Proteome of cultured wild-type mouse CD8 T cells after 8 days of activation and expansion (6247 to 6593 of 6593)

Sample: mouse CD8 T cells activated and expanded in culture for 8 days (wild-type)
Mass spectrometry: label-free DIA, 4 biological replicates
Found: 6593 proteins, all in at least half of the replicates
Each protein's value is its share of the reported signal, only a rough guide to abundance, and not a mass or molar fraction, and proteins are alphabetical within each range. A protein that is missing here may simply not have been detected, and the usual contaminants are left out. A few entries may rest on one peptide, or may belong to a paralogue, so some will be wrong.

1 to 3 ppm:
Adcy3
Afdn
App
Arv1
Atg101
Bcdin3d
Casp8ap2
Cd69
Cdt1
Chtf8
Cinp
Cox7b
Crip2
Dpy19l3
Espl1
Fndc3a
Gpr180
Gzme
Ifit3
Ikzf5
Klhl18
Kmt2c
Lamtor4
Mid1ip1
Mtss1
Mvb12b
Ndufaf6
Nfkbie
Pdia5
Pfkfb2
Phospho2
Piezo1
Pnpla7
Pphln1
Ppt2
Prkag2
Ptpn3
Uncharacterized protein C9orf40 homolog (Q8VCE4)
R3hdm2
R3hdm4
Rad54b
Rbsn
Rexo1
Rimoc1
Ripk2
Rnf135
Rnf185
Selplg
Shank3
St6galnac4
Stk32c
Tab3
Tbc1d20
Tefm
Thap12
Tjap1
Tnfsf8
Topors
Traf3
Trim26
Ubap1
Wt1
Zfp64
Znf260
Zscan21

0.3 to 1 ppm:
Abtb3
Actr6
Adam9
Agtpbp1
Ak4
Alg12
Alg14
Anapc11
Ankrd27
Ankrd49
Arel1
Arxes1/Arxes2
Asap2
Asnsd1
Aspm
Atg16l1
Atg2a
Atpsckmt
Bach1
Bcl9
Bend3
Bltp1
Bltp2
Bltp3b
Bpgm
Brip1
Btbd1
Cab39l
Ccdc126
Ccdc14
Ccdc82
Ccr2
Ccser2
Cd160
Cdca7
Cemip2
Cenpe
Cep85
Chfr
Ckap4
Clip2
Cmtr2
Cop1
Coq2
Cramp1
Creb5
Cxadr
Cxcr6
Daam1
Dcaf10
Ddias
Det1
Dgcr6
Dnmt3b
Dock9
Dolpp1
Dtx2
Ears2
Ece1
Edem2
Elovl7
Entr1
Ercc5
Esrp2
Fam117b
Fam193a
Fam210a
Faslg
Fastkd1
Fbh1
Fbxo9
Fchsd2
Fem1b
Ggnbp2
Gnptg
Gpat4
Gpatch2
Gpr183
Gpr55
Grm1
Gse1
Gtf3a
Havcr2
Hbp1
Hdhd3
Heatr5a
Helq
Hic1
Hmox1
Hook1
Hook2
Hpse
Hras
Hs2st1
Hyls1
Ifit1
Ifrd1
Ing1
Ireb2
Irf1
Itga5
Itgam
Jarid2
Jmy
Klhdc3
Krcc1
Kxd1
Ldlrap1
Leprot
Lmbrd1
Lrrc8d
Lztr1
Manbal
Mcph1
Mcub
Med19
Mfsd6
Mien1
Mllt10
Mlx
Msrb2
Mtatp6
Nalf1
Natd1
Ndor1
Ndufaf8
Neil3
Nf2
Otud7b
Pcgf2
Pcgf5
Pcgf6
Pcnx3
Pear1
Phf21a
Pigx
Pilrb
Plod3
Poll
Polm
Polr1has
Ppfia3
Prorp
Pycr1
R3hcc1
Rab3ip
Rai14
Rnf146
Rnf6
Rsrp1
Sapcd2
Sass6
Sav1
Secisbp2l
Serpina3f
Setd5
Slc23a2
Slc25a19
Slc39a4
Slc43a2
Slx4
Smim20
Smyd2
Spag5
Sppl3
Sprtn
Ssh1
St6gal1
Stk25
Stx2
Sult2b1
Taf1b
Tax1bp3
Tet3
Thtpa
Ticrr
Tmem101
Tmem131l
Tmem134
Tmem135
Tmem176b
Tnfrsf23
Trdmt1
Trim35
Tstd2
Ttc32
Ttc33
Tti2
Tubb3
Tubg2
Tubgcp5
Tyw3
Ube2j1
Ucp2
Ugt1a9/Ugt1a7
Uqcc3
Usp11
Usp21
Uvssa
Vma12
Vps8
Wdr7
Xylt2
Yaf2
Zbtb44
Zfp292
Zfp37/Znf569
Zfp646
Zfpm1
Zfyve1
Znf106
Znf12
Znf131
Znf263
Znf276
Znf48
Znf513
Znf526
Zzz3

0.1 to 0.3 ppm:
Adamts4
Aldh5a1
Ammecr1
Ankrd39
Asb2
Atg10
B3GNT2
Bub1
Chst12
COA4
Coprs
Csrp2
Cuedc1
Fbxo45
Gen1
Habp4
Hsh2d
Ier5
Inppl1/Inpp5d
Kif18a
Lyrm9
Mboat1
Mcrip2
Milr1
Mns1
Nat9
Nek3
Pde5a
Pdik1l
Pik3ca
Plpp6
Rnf115
Rtn1
Scamp1
Shfl
Slc35e2a
Snap25
Snapc1
Spats2
Synj2
Thap4
Tmed1
Tmem50a
Txndc16
Unkl
Vangl2
Zcchc7
Znf428
Znf496

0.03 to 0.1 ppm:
Arhgef3
Chchd4
Fbxw7
Ganc
Gtpbp6
Mark4
Ig lambda-1 chain C region (P01843)
P4ha2
Pja2
Stk16
Tnfrsf8
Wasf1
Zfand3
Zfp184